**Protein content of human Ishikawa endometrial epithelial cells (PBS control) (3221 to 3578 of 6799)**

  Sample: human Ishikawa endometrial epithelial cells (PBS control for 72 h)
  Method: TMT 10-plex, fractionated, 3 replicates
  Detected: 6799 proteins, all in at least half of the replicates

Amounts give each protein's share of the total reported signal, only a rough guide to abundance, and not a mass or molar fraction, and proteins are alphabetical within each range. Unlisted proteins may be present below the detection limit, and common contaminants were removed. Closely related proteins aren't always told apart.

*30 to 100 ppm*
gene,name
ABHD16A,Phosphatidylserine lipase ABHD16A
AGR2,Anterior gradient protein 2 homolog
AHCYL2,Adenosylhomocysteinase 3
AKAP12,A-kinase anchor protein 12
ALG1,Chitobiosyldiphosphodolichol beta-mannosyltransferase
AP2S1,AP-2 complex subunit sigma
ARHGEF10,Rho guanine nucleotide exchange factor 10
ARID1B,AT-rich interactive domain-containing protein 1B
ARIH1,E3 ubiquitin-protein ligase ARIH1
ARVCF,Splicing regulator ARVCF
ASDURF,ASNSD1 upstream open reading frame protein
ASF1B,Histone chaperone ASF1B
ATAD3B,ATPase family AAA domain-containing protein 3B
ATP9A,Probable phospholipid-transporting ATPase IIA
BAZ2A,Bromodomain adjacent to zinc finger domain protein 2A
BCS1L,Mitochondrial chaperone BCS1
BLOC1S1,Biogenesis of lysosome-related organelles complex 1 subunit 1
BRD4,Bromodomain-containing protein 4
BUD13,BUD13 homolog
C15orf40,UPF0235 protein C15orf40
C1D,Nuclear nucleic acid-binding protein C1D
C8orf82,UPF0598 protein C8orf82
CASKIN2,Caskin-2
CBX8,Chromobox protein homolog 8
CCDC43,Coiled-coil domain-containing protein 43
CDCA8,Borealin
CELSR2,Cadherin EGF LAG seven-pass G-type receptor 2
CEP170B,Centrosomal protein of 170 kDa protein B
CEP55,Centrosomal protein of 55 kDa
CEP85,Centrosomal protein of 85 kDa
CERS2,Ceramide synthase 2
CHEK1,Serine/threonine-protein kinase Chk1
CKMT1A,"Creatine kinase U-type, mitochondrial"
CLEC16A,Protein CLEC16A
CLPTM1L,Lipid scramblase CLPTM1L
COG3,Conserved oligomeric Golgi complex subunit 3
COG7,Conserved oligomeric Golgi complex subunit 7
COQ5,"2-methoxy-6-polyprenyl-1,4-benzoquinol methylase, mitochondrial"
COX7A2,"Cytochrome c oxidase subunit 7A2, mitochondrial"
CSNK1G2,Casein kinase I isoform gamma-2
CTSB,Cathepsin B
CTSC,Dipeptidyl peptidase 1
CYB5B,Cytochrome b5 type B
CZIB,CXXC motif containing zinc binding protein
DAXX,Death domain-associated protein 6
DCAF8,DDB1- and CUL4-associated factor 8
DDX28,Probable ATP-dependent RNA helicase DDX28
DDX55,ATP-dependent RNA helicase DDX55
DDX56,Probable ATP-dependent RNA helicase DDX56
DNASE2,Deoxyribonuclease-2-alpha
DNPEP,Aspartyl aminopeptidase
DPCD,Protein DPCD
DSC2,Desmocollin-2
DYNC2I2,Cytoplasmic dynein 2 intermediate chain 2
EHMT2,Histone-lysine N-methyltransferase EHMT2
ELOVL1,Very long chain fatty acid elongase 1
ENPP1,Ectonucleotide pyrophosphatase/phosphodiesterase family member 1
EPHB2,Ephrin type-B receptor 2
ERAP1,Endoplasmic reticulum aminopeptidase 1
ERH,Enhancer of rudimentary homolog
ERLEC1,Endoplasmic reticulum lectin 1
ESRP1,Epithelial splicing regulatory protein 1
EXD2,Exonuclease 3'-5' domain-containing protein 2
EXOC6B,Exocyst complex component 6B
EXOSC7,Exosome complex component RRP42
FAM114A2,Protein FAM114A2
FNDC3B,Fibronectin type III domain-containing protein 3B
FPGT,Fucose-1-phosphate guanylyltransferase
GCFC2,Intron Large complex component GCFC2
GFM2,"Ribosome-releasing factor 2, mitochondrial"
GMEB2,Glucocorticoid modulatory element-binding protein 2
GNAI1,Guanine nucleotide-binding protein G(i) subunit alpha-1
GNG5,Guanine nucleotide-binding protein G(I)/G(S)/G(O) subunit gamma-5
GOLPH3L,Golgi phosphoprotein 3-like
GPATCH11,G patch domain-containing protein 11
GPSM1,G-protein-signaling modulator 1
GSTT2,Glutathione S-transferase theta-2
HEATR5B,HEAT repeat-containing protein 5B
HERC4,Probable E3 ubiquitin-protein ligase HERC4
HIBADH,"3-hydroxyisobutyrate dehydrogenase, mitochondrial"
HIF1AN,Hypoxia-inducible factor 1-alpha inhibitor
HINT2,Adenosine 5'-monophosphoramidase HINT2
HMGA2,High mobility group protein HMGI-C
HMGCR,3-hydroxy-3-methylglutaryl-coenzyme A reductase
HSDL1,Inactive hydroxysteroid dehydrogenase-like protein 1
HTRA1,Serine protease HTRA1
INTS6,Integrator complex subunit 6
IRF2BP1,Interferon regulatory factor 2-binding protein 1
IRF3,Interferon regulatory factor 3
ITPA,Inosine triphosphate pyrophosphatase
JUND,Transcription factor JunD
KDELR1,ER lumen protein-retaining receptor 1
KIAA0319L,Dyslexia-associated protein KIAA0319-like protein
KLF16,Krueppel-like factor 16
KLHL22,Kelch-like protein 22
LANCL2,LanC-like protein 2
LRRC58,Leucine-rich repeat-containing protein 58
LZIC,Protein LZIC
MAGI1,"Membrane-associated guanylate kinase, WW and PDZ domain-containing protein 1"
MAP2K7,Dual specificity mitogen-activated protein kinase kinase 7
MAP3K7,Mitogen-activated protein kinase kinase kinase 7
MARK3,MAP/microtubule affinity-regulating kinase 3
MECR,"Enoyl-[acyl-carrier-protein] reductase, mitochondrial"
MED12,Mediator of RNA polymerase II transcription subunit 12
MED16,Mediator of RNA polymerase II transcription subunit 16
MICOS13,MICOS complex subunit MIC13
MLPH,Melanophilin
MRPL14,Large ribosomal subunit protein uL14m
MRPL2,Large ribosomal subunit protein uL2m
MRPL53,Large ribosomal subunit protein mL53
MRPS17,Small ribosomal subunit protein uS17m
MSI1,RNA-binding protein Musashi homolog 1
MYO1E,Unconventional myosin-Ie
NAXE,NAD(P)H-hydrate epimerase
NDC1,Nucleoporin NDC1
NDUFA4,Cytochrome c oxidase subunit NDUFA4
NEDD1,Protein NEDD1
NME7,Nucleoside diphosphate kinase homolog 7
NOP10,H/ACA ribonucleoprotein complex subunit 3
NOTCH1,Neurogenic locus notch homolog protein 1
NSD3,Histone-lysine N-methyltransferase NSD3
NSUN5,28S rRNA (cytosine-C(5))-methyltransferase
NT5C3B,7-methylguanosine phosphate-specific 5'-nucleotidase
NUDT16,U8 snoRNA-decapping enzyme
NUP62,Nuclear pore glycoprotein p62
ORC5,Origin recognition complex subunit 5
OSBPL6,Oxysterol-binding protein-related protein 6
OSBPL9,Oxysterol-binding protein-related protein 9
OXR1,Oxidation resistance protein 1
PARD6G,Partitioning defective 6 homolog gamma
PAXBP1,PAX3- and PAX7-binding protein 1
PCCA,"Propionyl-CoA carboxylase alpha chain, mitochondrial"
PELO,Protein pelota homolog
PIK3R1,Phosphatidylinositol 3-kinase regulatory subunit alpha
PIP4P1,"Type 1 phosphatidylinositol 4,5-bisphosphate 4-phosphatase"
PLEKHA2,Pleckstrin homology domain-containing family A member 2
POGLUT2,Protein O-glucosyltransferase 2
POLR2C,DNA-directed RNA polymerase II subunit RPB3
POLR2G,DNA-directed RNA polymerase II subunit RPB7
PPP1R21,Protein phosphatase 1 regulatory subunit 21
PPP4R1,Serine/threonine-protein phosphatase 4 regulatory subunit 1
PRCC,Proline-rich protein PRCC
PRCP,Lysosomal Pro-X carboxypeptidase
PRPS1,Ribose-phosphate pyrophosphokinase 1
PTPRA,Receptor-type tyrosine-protein phosphatase alpha
PTRH2,"Peptidyl-tRNA hydrolase 2, mitochondrial"
PUM2,Pumilio homolog 2
Q6ZSR9,Uncharacterized protein FLJ45252
RAB12,Ras-related protein Rab-12
RAB32,Ras-related protein Rab-32
RARS2,"Probable arginine--tRNA ligase, mitochondrial"
RHEB,GTP-binding protein Rheb
RHOG,Rho-related GTP-binding protein RhoG
RIPK2,Receptor-interacting serine/threonine-protein kinase 2
RPP30,Ribonuclease P protein subunit p30
RPS6KA5,Ribosomal protein S6 kinase alpha-5
RPUSD4,"Pseudouridylate synthase RPUSD4, mitochondrial"
RSBN1,Lysine-specific demethylase 9
RTKN,Rhotekin
RXRB,Retinoic acid receptor RXR-beta
RYBP,RING1 and YY1-binding protein
SARS2,"Serine--tRNA ligase, mitochondrial"
SCAMP4,Secretory carrier-associated membrane protein 4
SDAD1,Protein SDA1 homolog
SDE2,Splicing regulator SDE2
SEMA3B,Semaphorin-3B
SEPHS1,"Selenide, water dikinase 1"
SEPTIN3,Neuronal-specific septin-3
SERPINB5,Serpin B5
SETD2,Histone-lysine N-methyltransferase SETD2
SETDB1,Histone-lysine N-methyltransferase SETDB1
SFXN2,Sideroflexin-2
SH3BGRL3,SH3 domain-binding glutamic acid-rich-like protein 3
SH3PXD2B,SH3 and PX domain-containing protein 2B
SLC12A9,Solute carrier family 12 member 9
SLC25A15,Mitochondrial ornithine transporter 1
SLC30A1,Proton-coupled zinc antiporter SLC30A1
SLC37A4,Glucose-6-phosphate exchanger SLC37A4
SLC39A6,Zinc transporter ZIP6
SNRPGP15,Putative small nuclear ribonucleoprotein G-like protein 15
SNTB1,Beta-1-syntrophin
SNUPN,Snurportin-1
SP100,Nuclear autoantigen Sp-100
SPAG7,Sperm-associated antigen 7
SPDL1,Protein Spindly
SPECC1,Cytospin-B
SPON1,Spondin-1
SPRYD4,SPRY domain-containing protein 4
SQOR,"Sulfide:quinone oxidoreductase, mitochondrial"
SRCAP,Helicase SRCAP
STK38L,Serine/threonine-protein kinase 38-like
STRN3,Striatin-3
STX3,Syntaxin-3
SYVN1,E3 ubiquitin-protein ligase synoviolin
TACO1,Translational activator of cytochrome c oxidase 1
TAF6L,TAF6-like RNA polymerase II p300/CBP-associated factor-associated factor 65 kDa subunit 6L
TAOK3,Serine/threonine-protein kinase TAO3
TASOR,Protein TASOR
TBC1D17,TBC1 domain family member 17
TDG,G/T mismatch-specific thymine DNA glycosylase
TELO2,Telomere length regulation protein TEL2 homolog
TEX264,Testis-expressed protein 264
TLE3,Transducin-like enhancer protein 3
TM7SF2,Delta(14)-sterol reductase TM7SF2
TMEM109,Voltage-gated monoatomic cation channel TMEM109
TMEM63B,Mechanosensitive cation channel TMEM63B
TRAPPC13,Trafficking protein particle complex subunit 13
TRAPPC6B,Trafficking protein particle complex subunit 6B
TRIP13,Pachytene checkpoint protein 2 homolog
TRMT10A,tRNA methyltransferase 10 homolog A
TRMT2A,tRNA (uracil-5-)-methyltransferase homolog A
TRMT5,tRNA (guanine(37)-N(1))-methyltransferase
TTC19,"Tetratricopeptide repeat protein 19, mitochondrial"
TTI2,TELO2-interacting protein 2
TUBB8,Tubulin beta-8 chain
UBE2E1,Ubiquitin-conjugating enzyme E2 E1
UBL5,Ubiquitin-like protein 5
UQCR10,Cytochrome b-c1 complex subunit 9
USP13,Ubiquitin carboxyl-terminal hydrolase 13
USP4,Ubiquitin carboxyl-terminal hydrolase 4
USP47,Ubiquitin carboxyl-terminal hydrolase 47
VIRMA,Protein virilizer homolog
VPS11,Vacuolar protein sorting-associated protein 11 homolog
VPS33A,Vacuolar protein sorting-associated protein 33A
WARS2,"Tryptophan--tRNA ligase, mitochondrial"
WDR12,Ribosome biogenesis protein WDR12
WDR3,WD repeat-containing protein 3
WDR37,WD repeat-containing protein 37
YBX3,Y-box-binding protein 3
ZNF207,BUB3-interacting and GLEBS motif-containing protein ZNF207
ZNF280C,Zinc finger protein 280C

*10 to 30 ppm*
symbol,name
ABR,Active breakpoint cluster region-related protein
ARMC6,Armadillo repeat-containing protein 6
ASL,Argininosuccinate lyase
ATF7,Cyclic AMP-dependent transcription factor ATF-7
B4GAT1,"Beta-1,4-glucuronyltransferase 1"
BCKDK,Branched-chain alpha-ketoacid dehydrogenase kinase
BMP2K,BMP-2-inducible protein kinase
BRD8,Bromodomain-containing protein 8
C1GALT1,Glycoprotein-N-acetylgalactosamine 3-beta-galactosyltransferase 1
C1QBP,"Complement component 1 Q subcomponent-binding protein, mitochondrial"
C8orf33,UPF0488 protein C8orf33
CASC3,Protein CASC3
CBR4,3-oxoacyl-[acyl-carrier-protein] reductase
CCDC8,Coiled-coil domain-containing protein 8
CD276,CD276 antigen
CDC20,Cell division cycle protein 20 homolog
CDC23,Cell division cycle protein 23 homolog
COL18A1,Collagen alpha-1(XVIII) chain
COX5A,"Cytochrome c oxidase subunit 5A, mitochondrial"
CSRP2,Cysteine and glycine-rich protein 2
CTCF,Transcriptional repressor CTCF
CYFIP2,Cytoplasmic FMR1-interacting protein 2
DCTN5,Dynactin subunit 5
DDX39A,ATP-dependent RNA helicase DDX39A
DHRS2,"Dehydrogenase/reductase SDR family member 2, mitochondrial"
DIPK2A,Divergent protein kinase domain 2A
DLG3,Disks large homolog 3
DNAJC21,DnaJ homolog subfamily C member 21
DNPH1,5-hydroxymethyl-dUMP N-hydrolase
EHBP1,EH domain-binding protein 1
EMC2,ER membrane protein complex subunit 2
ERCC6L,DNA excision repair protein ERCC-6-like
FAHD2A,"Oxaloacetate tautomerase FAHD2A, mitochondrial"
FLVCR1,Choline/ethanolamine transporter FLVCR1
FNTA,Protein farnesyltransferase/geranylgeranyltransferase type-1 subunit alpha
GALNT12,Polypeptide N-acetylgalactosaminyltransferase 12
GHITM,Growth hormone-inducible transmembrane protein
GK,Glycerol kinase
GMNN,Geminin
GOLGA7,Golgin subfamily A member 7
GPAT4,Glycerol-3-phosphate acyltransferase 4
GYG1,Glycogenin-1
HAUS3,HAUS augmin-like complex subunit 3
HEBP2,Heme-binding protein 2
HPF1,Histone PARylation factor 1
IFT140,Intraflagellar transport protein 140 homolog
ISYNA1,Inositol-3-phosphate synthase 1
KIF7,Kinesin-like protein KIF7
KTI12,Protein KTI12 homolog
LIMCH1,LIM and calponin homology domains-containing protein 1
LONP2,"Lon protease homolog 2, peroxisomal"
LPP,Lipoma-preferred partner
MBD1,Methyl-CpG-binding domain protein 1
MICU1,"Calcium uptake protein 1, mitochondrial"
MLF2,Myeloid leukemia factor 2
MOSPD2,Motile sperm domain-containing protein 2
MRPS10,Small ribosomal subunit protein uS10m
MTIF3,"Translation initiation factor IF-3, mitochondrial"
MTPAP,"Poly(A) RNA polymerase, mitochondrial"
MTPN,Myotrophin
MYOC,Myocilin
NECAP2,Adaptin ear-binding coat-associated protein 2
NLE1,Notchless protein homolog 1
NTPCR,Cancer-related nucleoside-triphosphatase
NUDT12,NAD-capped RNA hydrolase NUDT12
NUP35,Nucleoporin NUP35
ORC3,Origin recognition complex subunit 3
OSBPL11,Oxysterol-binding protein-related protein 11
PGGT1B,Geranylgeranyl transferase type-1 subunit beta
PHC3,Polyhomeotic-like protein 3
PI4K2A,Phosphatidylinositol 4-kinase type 2-alpha
PLCG2,"1-phosphatidylinositol 4,5-bisphosphate phosphodiesterase gamma-2"
POLE3,DNA polymerase epsilon subunit 3
POLR2E,"DNA-directed RNA polymerases I, II, and III subunit RPABC1"
POLR3C,DNA-directed RNA polymerase III subunit RPC3
PRPF38A,Pre-mRNA-splicing factor 38A
QKI,KH domain-containing RNA-binding protein QKI
RAD23A,UV excision repair protein RAD23 homolog A
RAP1A,Ras-related protein Rap-1A
RASA3,Ras GTPase-activating protein 3
RASA4,Ras GTPase-activating protein 4
RBMXL1,"RNA binding motif protein, X-linked-like-1"
REPS2,RalBP1-associated Eps domain-containing protein 2
RINT1,RAD50-interacting protein 1
RLIG1,RNA ligase 1
RMI1,RecQ-mediated genome instability protein 1
RNASEH2A,Ribonuclease H2 subunit A
RNF2,E3 ubiquitin-protein ligase RING2
RRAGC,Ras-related GTP-binding protein C
SESTD1,SEC14 domain and spectrin repeat-containing protein 1
SH2D4A,SH2 domain-containing protein 4A
SKA2,Spindle and kinetochore-associated protein 2
SLAIN2,SLAIN motif-containing protein 2
SLC25A20,Mitochondrial carnitine/acylcarnitine carrier protein
SLC4A2,Anion exchange protein 2
SMARCD2,SWI/SNF-related matrix-associated actin-dependent regulator of chromatin subfamily D member 2
SNX30,Sorting nexin-30
SPAG5,Sperm-associated antigen 5
SSH3,Protein phosphatase Slingshot homolog 3
STEEP1,STING ER exit protein
STX6,Syntaxin-6
SUPV3L1,"ATP-dependent RNA helicase SUPV3L1, mitochondrial"
SURF2,Surfeit locus protein 2
TGFBR1,TGF-beta receptor type-1
THSD7A,Thrombospondin type-1 domain-containing protein 7A
TMED8,Protein TMED8
TOLLIP,Toll-interacting protein
TOPBP1,DNA topoisomerase 2-binding protein 1
TP53RK,EKC/KEOPS complex subunit TP53RK
TRIP4,Activating signal cointegrator 1
TTC28,Tetratricopeptide repeat protein 28
UBASH3B,Ubiquitin-associated and SH3 domain-containing protein B
UBE2T,Ubiquitin-conjugating enzyme E2 T
UBE4B,Ubiquitin conjugation factor E4 B
UBIAD1,UbiA prenyltransferase domain-containing protein 1
UBR3,E3 ubiquitin-protein ligase UBR3
UTP15,U3 small nucleolar RNA-associated protein 15 homolog
VTI1B,Vesicle transport through interaction with t-SNAREs homolog 1B
WDR20,WD repeat-containing protein 20
YEATS4,YEATS domain-containing protein 4
YIPF4,Protein YIPF4
YJU2,Splicing factor YJU2
ZC3H7B,Zinc finger CCCH domain-containing protein 7B
ZNF397,Zinc finger protein 397
ZNF470,Zinc finger protein 470
ZNF691,Zinc finger protein 691
ZNF98,Zinc finger protein 98